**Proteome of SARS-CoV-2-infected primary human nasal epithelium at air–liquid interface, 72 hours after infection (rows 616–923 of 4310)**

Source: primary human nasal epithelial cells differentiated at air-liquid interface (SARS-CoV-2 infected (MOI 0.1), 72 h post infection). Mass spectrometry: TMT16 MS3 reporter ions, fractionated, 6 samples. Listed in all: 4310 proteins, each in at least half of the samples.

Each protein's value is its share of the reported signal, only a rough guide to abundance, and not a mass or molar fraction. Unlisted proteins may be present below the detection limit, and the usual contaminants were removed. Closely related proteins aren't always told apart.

{"Gene name": "TUBA1B", "Amount (ppm)": 310}
{"Gene name": "ATAD3A", "Amount (ppm)": 310}
{"Gene name": "ACTA1/ACTC1/ACTG2/…", "Amount (ppm)": 310}
{"Gene name": "KIF5B", "Amount (ppm)": 310}
{"Gene name": "YWHAH", "Amount (ppm)": 310}
{"Gene name": "SCPEP1", "Amount (ppm)": 310}
{"Gene name": "RPL26", "Amount (ppm)": 310}
{"Gene name": "GSTO1", "Amount (ppm)": 310}
{"Gene name": "SRSF2", "Amount (ppm)": 310}
{"Gene name": "PSMA2", "Amount (ppm)": 310}
{"Gene name": "USO1", "Amount (ppm)": 310}
{"Gene name": "TMOD3", "Amount (ppm)": 310}
{"Gene name": "PSMB4", "Amount (ppm)": 310}
{"Gene name": "PSMC2", "Amount (ppm)": 310}
{"Gene name": "SH3BGRL", "Amount (ppm)": 300}
{"Gene name": "DECR1", "Amount (ppm)": 300}
{"Gene name": "SPAG6", "Amount (ppm)": 300}
{"Gene name": "PSMC5", "Amount (ppm)": 300}
{"Gene name": "CKMT1A", "Amount (ppm)": 300}
{"Gene name": "CYFIP1", "Amount (ppm)": 300}
{"Gene name": "SDHB", "Amount (ppm)": 300}
{"Gene name": "SRSF6", "Amount (ppm)": 300}
{"Gene name": "HNRNPH1", "Amount (ppm)": 300}
{"Gene name": "NDUFS1", "Amount (ppm)": 300}
{"Gene name": "IARS2", "Amount (ppm)": 300}
{"Gene name": "CNN2", "Amount (ppm)": 300}
{"Gene name": "SLC25A11", "Amount (ppm)": 300}
{"Gene name": "EIF4H", "Amount (ppm)": 300}
{"Gene name": "COPG1", "Amount (ppm)": 300}
{"Gene name": "ANK3", "Amount (ppm)": 300}
{"Gene name": "IARS1", "Amount (ppm)": 300}
{"Gene name": "NSFL1C", "Amount (ppm)": 290}
{"Gene name": "KARS1", "Amount (ppm)": 290}
{"Gene name": "NDUFA9", "Amount (ppm)": 290}
{"Gene name": "IFI16", "Amount (ppm)": 290}
{"Gene name": "RPL37", "Amount (ppm)": 290}
{"Gene name": "PML", "Amount (ppm)": 290}
{"Gene name": "NOLC1", "Amount (ppm)": 290}
{"Gene name": "NUCKS1", "Amount (ppm)": 290}
{"Gene name": "RPLP2", "Amount (ppm)": 290}
{"Gene name": "SCCPDH", "Amount (ppm)": 290}
{"Gene name": "EEF1D", "Amount (ppm)": 290}
{"Gene name": "PTMS", "Amount (ppm)": 290}
{"Gene name": "GOLGA1", "Amount (ppm)": 290}
{"Gene name": "LRRC59", "Amount (ppm)": 290}
{"Gene name": "IMUP", "Amount (ppm)": 290}
{"Gene name": "SCRN1", "Amount (ppm)": 290}
{"Gene name": "RPL18", "Amount (ppm)": 280}
{"Gene name": "PRKCSH", "Amount (ppm)": 280}
{"Gene name": "ITGB1", "Amount (ppm)": 280}
{"Gene name": "DPP7", "Amount (ppm)": 280}
{"Gene name": "SAXO2", "Amount (ppm)": 280}
{"Gene name": "ACIN1", "Amount (ppm)": 280}
{"Gene name": "SPTBN2", "Amount (ppm)": 280}
{"Gene name": "TRIM25", "Amount (ppm)": 280}
{"Gene name": "PDHB", "Amount (ppm)": 280}
{"Gene name": "ABHD11", "Amount (ppm)": 280}
{"Gene name": "GPD1L", "Amount (ppm)": 280}
{"Gene name": "ODAD2", "Amount (ppm)": 280}
{"Gene name": "UFC1", "Amount (ppm)": 280}
{"Gene name": "PDHA1", "Amount (ppm)": 280}
{"Gene name": "ACTR1B", "Amount (ppm)": 280}
{"Gene name": "GAA", "Amount (ppm)": 280}
{"Gene name": "SARNP", "Amount (ppm)": 280}
{"Gene name": "HNRNPAB", "Amount (ppm)": 280}
{"Gene name": "CIRBP", "Amount (ppm)": 280}
{"Gene name": "PDLIM5", "Amount (ppm)": 280}
{"Gene name": "VAT1", "Amount (ppm)": 280}
{"Gene name": "SNRNP70", "Amount (ppm)": 280}
{"Gene name": "GSTK1", "Amount (ppm)": 280}
{"Gene name": "YARS1", "Amount (ppm)": 270}
{"Gene name": "TARS1", "Amount (ppm)": 270}
{"Gene name": "NSF", "Amount (ppm)": 270}
{"Gene name": "PRKACA/PRKACB", "Amount (ppm)": 270}
{"Gene name": "LLGL2", "Amount (ppm)": 270}
{"Gene name": "GART", "Amount (ppm)": 270}
{"Gene name": "PPIF", "Amount (ppm)": 270}
{"Gene name": "SAFB", "Amount (ppm)": 270}
{"Gene name": "MAPK1", "Amount (ppm)": 270}
{"Gene name": "FCGBP", "Amount (ppm)": 270}
{"Gene name": "LRRFIP1", "Amount (ppm)": 270}
{"Gene name": "ESD", "Amount (ppm)": 270}
{"Gene name": "CFAP52", "Amount (ppm)": 270}
{"Gene name": "ALDH3A2", "Amount (ppm)": 270}
{"Gene name": "NPC2", "Amount (ppm)": 270}
{"Gene name": "EVPL", "Amount (ppm)": 270}
{"Gene name": "UGGT1", "Amount (ppm)": 270}
{"Gene name": "NOS2", "Amount (ppm)": 270}
{"Gene name": "HDLBP", "Amount (ppm)": 270}
{"Gene name": "TMED2", "Amount (ppm)": 270}
{"Gene name": "RSPH4A", "Amount (ppm)": 270}
{"Gene name": "GNA13", "Amount (ppm)": 260}
{"Gene name": "ATP5MJ", "Amount (ppm)": 260}
{"Gene name": "RPL36A", "Amount (ppm)": 260}
{"Gene name": "GPX1", "Amount (ppm)": 260}
{"Gene name": "ATP2B4", "Amount (ppm)": 260}
{"Gene name": "TFG", "Amount (ppm)": 260}
{"Gene name": "KIF21A", "Amount (ppm)": 260}
{"Gene name": "BAIAP2", "Amount (ppm)": 260}
{"Gene name": "SNRNP200", "Amount (ppm)": 260}
{"Gene name": "ARPC4", "Amount (ppm)": 260}
{"Gene name": "AP2A1", "Amount (ppm)": 260}
{"Gene name": "VILL", "Amount (ppm)": 260}
{"Gene name": "DPP3", "Amount (ppm)": 260}
{"Gene name": "SF3B1", "Amount (ppm)": 260}
{"Gene name": "H2BC4/H2BC15/H2BC5/…", "Amount (ppm)": 260}
{"Gene name": "THRAP3", "Amount (ppm)": 260}
{"Gene name": "LIMA1", "Amount (ppm)": 260}
{"Gene name": "MCCC2", "Amount (ppm)": 260}
{"Gene name": "MB", "Amount (ppm)": 260}
{"Gene name": "ENKUR", "Amount (ppm)": 250}
{"Gene name": "SNX6", "Amount (ppm)": 250}
{"Gene name": "NCKAP1", "Amount (ppm)": 250}
{"Gene name": "PSMC3", "Amount (ppm)": 250}
{"Gene name": "EIF2S1", "Amount (ppm)": 250}
{"Gene name": "BOLA2", "Amount (ppm)": 250}
{"Gene name": "MYO1D", "Amount (ppm)": 250}
{"Gene name": "COX6C", "Amount (ppm)": 250}
{"Gene name": "APRT", "Amount (ppm)": 250}
{"Gene name": "SLK", "Amount (ppm)": 250}
{"Gene name": "AKR1C2", "Amount (ppm)": 250}
{"Gene name": "AHCYL1", "Amount (ppm)": 250}
{"Gene name": "PSMB6", "Amount (ppm)": 250}
{"Gene name": "SYNCRIP", "Amount (ppm)": 250}
{"Gene name": "HIBCH", "Amount (ppm)": 250}
{"Gene name": "GOT1", "Amount (ppm)": 250}
{"Gene name": "TARDBP", "Amount (ppm)": 250}
{"Gene name": "TMPO", "Amount (ppm)": 250}
{"Gene name": "ALDH2", "Amount (ppm)": 250}
{"Gene name": "ACSF2", "Amount (ppm)": 250}
{"Gene name": "PAFAH1B3", "Amount (ppm)": 240}
{"Gene name": "DNM2", "Amount (ppm)": 240}
{"Gene name": "RPS17", "Amount (ppm)": 240}
{"Gene name": "CMAS", "Amount (ppm)": 240}
{"Gene name": "QARS1", "Amount (ppm)": 240}
{"Gene name": "PSMD4", "Amount (ppm)": 240}
{"Gene name": "TMT1A", "Amount (ppm)": 240}
{"Gene name": "AFDN", "Amount (ppm)": 240}
{"Gene name": "MPST", "Amount (ppm)": 240}
{"Gene name": "CKAP5", "Amount (ppm)": 240}
{"Gene name": "TFAM", "Amount (ppm)": 240}
{"Gene name": "DNALI1", "Amount (ppm)": 240}
{"Gene name": "VPS29", "Amount (ppm)": 240}
{"Gene name": "EIF2S3/EIF2S3B", "Amount (ppm)": 240}
{"Gene name": "ARPC5L", "Amount (ppm)": 240}
{"Gene name": "SNRPA", "Amount (ppm)": 240}
{"Gene name": "TJP2", "Amount (ppm)": 240}
{"Gene name": "EPB41L1", "Amount (ppm)": 240}
{"Gene name": "VWA5A", "Amount (ppm)": 240}
{"Gene name": "NUCB2", "Amount (ppm)": 240}
{"Gene name": "OLA1", "Amount (ppm)": 230}
{"Gene name": "LZTFL1", "Amount (ppm)": 230}
{"Gene name": "UBE2L3/UBE2L5", "Amount (ppm)": 230}
{"Gene name": "ERP44", "Amount (ppm)": 230}
{"Gene name": "UPF1", "Amount (ppm)": 230}
{"Gene name": "S100A16", "Amount (ppm)": 230}
{"Gene name": "NIPSNAP2", "Amount (ppm)": 230}
{"Gene name": "UQCRFS1/UQCRFS1P1", "Amount (ppm)": 230}
{"Gene name": "EIF4G1", "Amount (ppm)": 230}
{"Gene name": "PSMD1", "Amount (ppm)": 230}
{"Gene name": "MMP10", "Amount (ppm)": 230}
{"Gene name": "CHCHD3", "Amount (ppm)": 230}
{"Gene name": "VPS35", "Amount (ppm)": 230}
{"Gene name": "USP5", "Amount (ppm)": 230}
{"Gene name": "CFAP77", "Amount (ppm)": 230}
{"Gene name": "SAR1B", "Amount (ppm)": 230}
{"Gene name": "CYB5R3", "Amount (ppm)": 230}
{"Gene name": "PGM2L1", "Amount (ppm)": 230}
{"Gene name": "CTSH", "Amount (ppm)": 230}
{"Gene name": "RANBP2", "Amount (ppm)": 230}
{"Gene name": "NAGK", "Amount (ppm)": 230}
{"Gene name": "AP2B1", "Amount (ppm)": 230}
{"Gene name": "EIF3B", "Amount (ppm)": 220}
{"Gene name": "PSMB1", "Amount (ppm)": 220}
{"Gene name": "HEBP2", "Amount (ppm)": 220}
{"Gene name": "CISD1", "Amount (ppm)": 220}
{"Gene name": "AGR3", "Amount (ppm)": 220}
{"Gene name": "HNRNPUL1", "Amount (ppm)": 220}
{"Gene name": "NDUFV1", "Amount (ppm)": 220}
{"Gene name": "DCTN1", "Amount (ppm)": 220}
{"Gene name": "SFXN1", "Amount (ppm)": 220}
{"Gene name": "MMUT", "Amount (ppm)": 220}
{"Gene name": "TST", "Amount (ppm)": 220}
{"Gene name": "FKBP4", "Amount (ppm)": 220}
{"Gene name": "SUCLG2", "Amount (ppm)": 220}
{"Gene name": "PURA", "Amount (ppm)": 220}
{"Gene name": "PTGR1", "Amount (ppm)": 220}
{"Gene name": "DYNC1I2", "Amount (ppm)": 220}
{"Gene name": "TPR", "Amount (ppm)": 220}
{"Gene name": "ALDH18A1", "Amount (ppm)": 220}
{"Gene name": "DNAH11", "Amount (ppm)": 220}
{"Gene name": "PFN2", "Amount (ppm)": 220}
{"Gene name": "TMEM231", "Amount (ppm)": 220}
{"Gene name": "TOMM70", "Amount (ppm)": 220}
{"Gene name": "RPN2", "Amount (ppm)": 220}
{"Gene name": "MLF2", "Amount (ppm)": 220}
{"Gene name": "SNRPD2", "Amount (ppm)": 220}
{"Gene name": "SRP9", "Amount (ppm)": 220}
{"Gene name": "PARP1", "Amount (ppm)": 220}
{"Gene name": "ADAR", "Amount (ppm)": 220}
{"Gene name": "EIF3L", "Amount (ppm)": 220}
{"Gene name": "TRAP1", "Amount (ppm)": 210}
{"Gene name": "KHDRBS1", "Amount (ppm)": 210}
{"Gene name": "PRMT1", "Amount (ppm)": 210}
{"Gene name": "BPNT1", "Amount (ppm)": 210}
{"Gene name": "EIF3D", "Amount (ppm)": 210}
{"Gene name": "RTN4", "Amount (ppm)": 210}
{"Gene name": "C1orf87", "Amount (ppm)": 210}
{"Gene name": "TUBA4A", "Amount (ppm)": 210}
{"Gene name": "GDA", "Amount (ppm)": 210}
{"Gene name": "DCTN2", "Amount (ppm)": 210}
{"Gene name": "FAM120A", "Amount (ppm)": 210}
{"Gene name": "DLAT", "Amount (ppm)": 210}
{"Gene name": "SYNE2", "Amount (ppm)": 210}
{"Gene name": "EIF3E", "Amount (ppm)": 210}
{"Gene name": "CAPG", "Amount (ppm)": 210}
{"Gene name": "CNN3", "Amount (ppm)": 210}
{"Gene name": "EIF4A3", "Amount (ppm)": 210}
{"Gene name": "NUDT21", "Amount (ppm)": 210}
{"Gene name": "NME7", "Amount (ppm)": 210}
{"Gene name": "CBX3", "Amount (ppm)": 210}
{"Gene name": "GSTZ1", "Amount (ppm)": 210}
{"Gene name": "PPP2R2A", "Amount (ppm)": 210}
{"Gene name": "GCN1", "Amount (ppm)": 210}
{"Gene name": "SMPD2", "Amount (ppm)": 210}
{"Gene name": "CTSA", "Amount (ppm)": 210}
{"Gene name": "PCNA", "Amount (ppm)": 210}
{"Gene name": "ARL6IP5", "Amount (ppm)": 210}
{"Gene name": "EIF4E", "Amount (ppm)": 200}
{"Gene name": "MAPRE3", "Amount (ppm)": 200}
{"Gene name": "ADSS2", "Amount (ppm)": 200}
{"Gene name": "CACYBP", "Amount (ppm)": 200}
{"Gene name": "BLVRA", "Amount (ppm)": 200}
{"Gene name": "PPP2CA", "Amount (ppm)": 200}
{"Gene name": "FDPS", "Amount (ppm)": 200}
{"Gene name": "GFPT1", "Amount (ppm)": 200}
{"Gene name": "MAOB", "Amount (ppm)": 200}
{"Gene name": "TBCA", "Amount (ppm)": 200}
{"Gene name": "ARPC5", "Amount (ppm)": 200}
{"Gene name": "DNAJB1", "Amount (ppm)": 200}
{"Gene name": "MLEC", "Amount (ppm)": 200}
{"Gene name": "RAD23B", "Amount (ppm)": 200}
{"Gene name": "POF1B", "Amount (ppm)": 200}
{"Gene name": "REEP5", "Amount (ppm)": 200}
{"Gene name": "TKFC", "Amount (ppm)": 200}
{"Gene name": "HMGN4", "Amount (ppm)": 200}
{"Gene name": "DLG1", "Amount (ppm)": 200}
{"Gene name": "FARSB", "Amount (ppm)": 200}
{"Gene name": "TNKS1BP1", "Amount (ppm)": 200}
{"Gene name": "UFL1", "Amount (ppm)": 200}
{"Gene name": "PPP1CB", "Amount (ppm)": 200}
{"Gene name": "GMPR2", "Amount (ppm)": 200}
{"Gene name": "VAMP8", "Amount (ppm)": 200}
{"Gene name": "SEC31A", "Amount (ppm)": 200}
{"Gene name": "SF3A1", "Amount (ppm)": 200}
{"Gene name": "DYNLL1", "Amount (ppm)": 200}
{"Gene name": "HMGCL", "Amount (ppm)": 200}
{"Gene name": "MDM1", "Amount (ppm)": 200}
{"Gene name": "DNPH1", "Amount (ppm)": 200}
{"Gene name": "PREP", "Amount (ppm)": 200}
{"Gene name": "RAB5A", "Amount (ppm)": 200}
{"Gene name": "PSMC1", "Amount (ppm)": 190}
{"Gene name": "RO60", "Amount (ppm)": 190}
{"Gene name": "NAMPT", "Amount (ppm)": 190}
{"Gene name": "ATP5F1D", "Amount (ppm)": 190}
{"Gene name": "EFHC2", "Amount (ppm)": 190}
{"Gene name": "CLTB", "Amount (ppm)": 190}
{"Gene name": "UQCRH", "Amount (ppm)": 190}
{"Gene name": "SEC22B", "Amount (ppm)": 190}
{"Gene name": "SCGB1A1", "Amount (ppm)": 190}
{"Gene name": "GGCT", "Amount (ppm)": 190}
{"Gene name": "HSPA4L", "Amount (ppm)": 190}
{"Gene name": "DNAJA1", "Amount (ppm)": 190}
{"Gene name": "PSMD13", "Amount (ppm)": 190}
{"Gene name": "ERO1A", "Amount (ppm)": 190}
{"Gene name": "ATP5MG", "Amount (ppm)": 190}
{"Gene name": "AP2M1", "Amount (ppm)": 190}
{"Gene name": "CNBP", "Amount (ppm)": 190}
{"Gene name": "SUB1", "Amount (ppm)": 190}
{"Gene name": "FMC1/LUC7L2", "Amount (ppm)": 190}
{"Gene name": "CFAP45", "Amount (ppm)": 190}
{"Gene name": "JPT2", "Amount (ppm)": 190}
{"Gene name": "IFT81", "Amount (ppm)": 180}
{"Gene name": "PCBP2/PCBP3", "Amount (ppm)": 180}
{"Gene name": "NDRG2", "Amount (ppm)": 180}
{"Gene name": "CAMK2D", "Amount (ppm)": 180}
{"Gene name": "NIPSNAP3A", "Amount (ppm)": 180}
{"Gene name": "CD44", "Amount (ppm)": 180}
{"Gene name": "CTSZ", "Amount (ppm)": 180}
{"Gene name": "RPS21", "Amount (ppm)": 180}
{"Gene name": "NDUFS6", "Amount (ppm)": 180}
{"Gene name": "SERPINH1", "Amount (ppm)": 180}
{"Gene name": "PSMB3", "Amount (ppm)": 180}
{"Gene name": "ODAD1", "Amount (ppm)": 180}
{"Gene name": "STARD10", "Amount (ppm)": 180}
{"Gene name": "PPA2", "Amount (ppm)": 180}
{"Gene name": "TPPP", "Amount (ppm)": 180}
{"Gene name": "DDAH1", "Amount (ppm)": 180}
{"Gene name": "XPNPEP1", "Amount (ppm)": 180}
{"Gene name": "CAPZA1", "Amount (ppm)": 180}
{"Gene name": "PPP5C", "Amount (ppm)": 180}
{"Gene name": "MAPRE1", "Amount (ppm)": 180}
{"Gene name": "COX6B1", "Amount (ppm)": 180}
{"Gene name": "PSMD6", "Amount (ppm)": 180}
{"Gene name": "BTF3", "Amount (ppm)": 180}
{"Gene name": "ARF5", "Amount (ppm)": 180}
{"Gene name": "TEKT4", "Amount (ppm)": 180}
{"Gene name": "SNX2", "Amount (ppm)": 180}